Title: Proximity partners of cytoplasmic ADAR1 p150 in untreated human Flp-In T-REx 293 cells

ADAR1 p150 is the longer, interferon-inducible isoform of the RNA-editing enzyme ADAR1 and is found mainly in the cytoplasm. Here it was fused to the promiscuous biotin ligase BirA* and expressed in untreated human Flp-In T-REx 293 cells. Proteins biotinylated near the bait were captured on streptavidin and compared with those labelled by BirA-GFP.

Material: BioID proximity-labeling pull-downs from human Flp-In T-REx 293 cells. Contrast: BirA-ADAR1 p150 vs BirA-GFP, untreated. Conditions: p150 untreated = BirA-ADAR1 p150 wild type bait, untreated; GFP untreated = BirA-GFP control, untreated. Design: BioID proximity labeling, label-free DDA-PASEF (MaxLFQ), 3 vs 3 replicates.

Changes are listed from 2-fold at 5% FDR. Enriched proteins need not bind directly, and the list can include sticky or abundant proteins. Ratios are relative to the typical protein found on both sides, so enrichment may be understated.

Of 426 proteins tested, 87 were enriched.

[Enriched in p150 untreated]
ILF3 — 6.9-fold, 3/3 agree
STAU1 — 5.8-fold, 3/3 agree
LSM14A — 4.9-fold, 3/3 agree
EIF4ENIF1 — 4.6-fold, 3/3 agree
UBAP2L — 4.6-fold, 3/3 agree
SYNCRIP — 4.4-fold, 3/3 agree
DHX9 — 4.3-fold, 3/3 agree
ANKHD1 — 4.1-fold, 3/3 agree
UBAP2 — 4-fold, 3/3 agree
PRRC2A — 4-fold, 3/3 agree
TNRC6B — 3.9-fold, 3/3 agree
SERBP1 — 3.8-fold, 3/3 agree
PCBP2 — 3.7-fold, 3/3 agree
ANKRD17 — 3.7-fold, 3/3 agree
CSDE1 — 3.4-fold, 3/3 agree
GIGYF2 — 3.4-fold, 3/3 agree
HNRNPR — 3.1-fold, 3/3 agree
ATXN2L — 2.7-fold, 3/3 agree
NUFIP2 — 2.6-fold, 3/3 agree
PRRC2C — 2.5-fold, 3/3 agree
DVL2 — 2.5-fold, 3/3 agree
MTDH — 2.5-fold, 3/3 agree
PABPC4 — 2.4-fold, 3/3 agree
PCBP1 — 2.4-fold, 3/3 agree
STRAP — 2.3-fold, 3/3 agree
HNRNPL — 2.3-fold, 3/3 agree
HNRNPA2B1 — 2.2-fold, 3/3 agree
HSPA1A — 2.1-fold, 3/3 agree
HNRNPK — 2.1-fold, 3/3 agree
EIF2A — 2.1-fold, 3/3 agree
PIH1D1 — 2-fold, 3/3 agree

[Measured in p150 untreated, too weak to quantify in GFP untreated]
ADAR — 3/3 replicates
FUBP3 — 3/3 replicates
RBMS1 — 3/3 replicates
LARP4B — 3/3 replicates
UPF1 — 3/3 replicates
FAM120A — 3/3 replicates
YTHDF2 — 3/3 replicates
STAU2 — 3/3 replicates
G3BP1 — 3/3 replicates
CEP85 — 3/3 replicates
YTHDF3 — 3/3 replicates
TNRC6A — 3/3 replicates
FXR2 — 3/3 replicates
SUB1 — 3/3 replicates
TFCP2 — 3/3 replicates
PUM1 — 3/3 replicates
BRAP — 3/3 replicates
NACA — 3/3 replicates
TUT4 — 3/3 replicates
TNPO1 — 3/3 replicates
CLUH — 3/3 replicates
XRN1 — 3/3 replicates
IGF2BP1 — 3/3 replicates
SRPK2 — 3/3 replicates
LARP4 — 3/3 replicates
FAM193A — 3/3 replicates
EIF4H — 3/3 replicates
FUS — 3/3 replicates
DVL3 — 3/3 replicates
WIPI2 — 3/3 replicates
PRPF8 — 3/3 replicates
TXLNG — 3/3 replicates
NEDD1 — 3/3 replicates
MEX3A — 3/3 replicates
HNRNPA3 — 3/3 replicates
RC3H1 — 3/3 replicates
ZNF598 — 3/3 replicates
TRIM56 — 3/3 replicates
CCT7 — 3/3 replicates
LIMD1 — 3/3 replicates
MCM3 — 3/3 replicates
RBBP7 — 3/3 replicates
HBS1L — 3/3 replicates
PRRC2B — 3/3 replicates
MAPRE1 — 3/3 replicates
PABPC1 — 3/3 replicates
CNN2 — 3/3 replicates
IBTK — 3/3 replicates
TDRD3 — 3/3 replicates
YTHDF1 — 3/3 replicates
UNK — 3/3 replicates
R3HDM1 — 3/3 replicates
PDLIM7 — 3/3 replicates
RIOK1 — 3/3 replicates
YBX3 — 3/3 replicates
SECISBP2 — 3/3 replicates

The enriched proteins are largely cytoplasmic mRNA-binding proteins found in stress granules and P-bodies, such as LSM14A, UBAP2L, G3BP1, EIF4ENIF1, ATXN2L, NUFIP2 and the miRNA effectors TNRC6A and TNRC6B. The dsRNA-binding proteins ILF3, STAU1 and STAU2 and the m6A readers YTHDF2 and YTHDF3 are also enriched, as is the decay factor UPF1.